# Mus musculus Slco2b1 – Solute carrier organic anion transporter family member 2B1

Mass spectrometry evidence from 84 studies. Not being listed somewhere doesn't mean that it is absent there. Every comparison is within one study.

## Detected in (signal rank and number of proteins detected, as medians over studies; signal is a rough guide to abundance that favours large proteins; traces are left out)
microglia | rank 1700 of 6300 (7 studies, 970 to 2300)
cortical thymic epithelial cells | rank 1500 of 2900 (1 study)
brain endothelial cells | rank 1700 of 3700 (2 studies, 1200 to 2200)
hepatocytes | rank 2400 of 7100 (2 studies, 2200 to 2600)
visceral adipose tissue | rank 2700 of 8700 (1 study)
subcutaneous adipose tissue | rank 2800 of 8700 (1 study)
liver | rank 2200 of 5300 (61 studies, middle half 1500 to 2700)
spleen | rank 3000 of 8600 (3 studies, 2500 to 4700)
brown adipose tissue | rank 3100 of 7900 (1 study)
kidney | rank 3400 of 8200 (2 studies, 2400 to 4400)
cultured microglia | rank 3200 of 7000 (1 study)
brain | rank 4400 of 8300 (2 studies, 3600 to 5200)
splenic red pulp macrophages | rank 3900 of 6400 (1 study)
jejunum | rank 4800 of 7600 (2 studies, 3600 to 6100)
spinal cord macrophages | rank 5200 of 8400 (1 study)
striatum | rank 6100 of 8800 (1 study)

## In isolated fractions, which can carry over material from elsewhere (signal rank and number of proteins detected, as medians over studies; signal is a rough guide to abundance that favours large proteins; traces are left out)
liver, cytoplasm | rank 1700 of 6600 (1 study)

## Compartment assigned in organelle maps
plasma membrane | liver

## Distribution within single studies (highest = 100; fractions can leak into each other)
liver 100, kidney 34, brain 17
microglia 100, cultured microglia 27
liver 100, kidney 19, brain 14

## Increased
4 weeks vs 1 week of age [kidney of C57BL/6J mice]: quantified only in 4 weeks (n=10)
high-fat diet vs normal chow diet [liver of adult male C57BL/6J mice]: 1.8× (n=2)
4 weeks vs 1 week of age [liver of C57BL/6J mice]: quantified only in 4 weeks (n=10)
p62 S351A knock-in vs p62 wild type, both with hepatocyte Atg7 knockout [cytoplasmic fraction of livers from 3-month-old C57BL/6 mice]: 2.7×
p62 T352A knock-in vs p62 wild type, both with hepatocyte Atg7 knockout [cytoplasmic fraction of livers from 3-month-old C57BL/6 mice]: 3.2×
IgE and IL-33 vs untreated [cultured primary mouse mast cells]: 2.4× (n=4)
cerulein-induced acute pancreatitis vs sham [pancreas of mice]: 1.6× (n=6)

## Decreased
DEN-induced tumor vs saline-treated liver [mitochondria isolated from liver of adult C3H/HeJ mice]: 18× (n=8)
DEN-induced tumor vs nontumor tissue of DEN-treated mice [mitochondria isolated from liver of adult C3H/HeJ mice]: 11× (n=9)
CDAHFD vs regular chow [liver of mice]: 1.6× (n=6)
2% cholesterol vs none, both Coasy ASO on CDAHFD [liver of mice]: 1.6× (n=6)
CCl4 vs olive oil control [liver of male C57BL/6 mice]: 1.5× (n=3)
hepatocyte Tsc1 knockout vs wild type [livers of adult female mice after 24 h fasting]: 1.7× (n=4)
hepatocyte Tsc1 knockout with RagA GTP vs wild type [livers of adult female mice after 24 h fasting]: 3.3× (n=4)
liver-specific Lonp1 knockout vs wild type [liver of mice]: 14× (n=3)
arachidonic acid-rich ARASCO oil diet vs standard HFFC diet, in Faah S268D knock-in mice [liver of adult mice fed a high-fat, high-fructose, high-cholesterol (HFFC) diet]: 1.5× (n=7)
hepatocyte-specific Atg7 knockout vs control [cytoplasmic fraction of livers from 3-month-old C57BL/6 mice]: 4.5×
C26 tumour-bearing cachexia vs PBS control, both vehicle-treated [liver of adult male CD2F1 mice]: 1.6× (n=4)
APP NL-G-F knock-in vs wild type, 12 months old [CD11b-positive microglia isolated from cerebrum of mice]: 2.8× (n=3)
24 h 2D culture of primary hepatocytes vs whole liver [primary hepatocytes isolated from liver of adult male C57BL/6NTac mice and 2D-cultured vs liver of adult male C57BL/6NTac mice]: 1.8× (n=8)

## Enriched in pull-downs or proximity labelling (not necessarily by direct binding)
PSD95 intrabody-TurboID vs control TurboID, AppNL-G-F mice, 6 months [biotinylated proteins captured from hippocampal CA1 pyramidal neurons of mice]: quantified only in APP 6m PSD95 (n=4)

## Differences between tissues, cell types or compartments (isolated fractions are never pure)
cTECs vs mTECs [Mus musculus]: 1.7× higher (n=3)
kidney vs brain [Mus musculus]: 2× higher (n=2)
kidney vs brain [Mus musculus]: 1.4× higher (n=2)
liver vs brain [Mus musculus]: 6.1× higher (n=2)
liver vs brain [Mus musculus]: 7.1× higher (n=2)

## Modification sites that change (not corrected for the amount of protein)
S21 phosphorylation (Q8BXB6): hepatocyte-specific Lkb1 knockout vs wild type, refed state [liver of adult male mice refed for 4 h after an 18 h fast]: 3.4× lower (n=3)
S21 phosphorylation (Q8BXB6): hepatocyte Lkb1 knockout vs wild type, fasted [liver of adult male fasted mice with inducible hepatocyte-specific Lkb1 deletion or Cre-negative Lkb1 flox littermate controls]: 11× lower (n=4)
S21 phosphorylation (Q8BXB6): long-acting glucagon analogue vs vehicle, chow diet [liver of mice]: 2.2× higher (n=4)
S312 phosphorylation (Q8BXB6): CIDD-0150612 vs vehicle, both on a high-fat diet with insulin challenge [liver of mice]: 7× lower (n=9)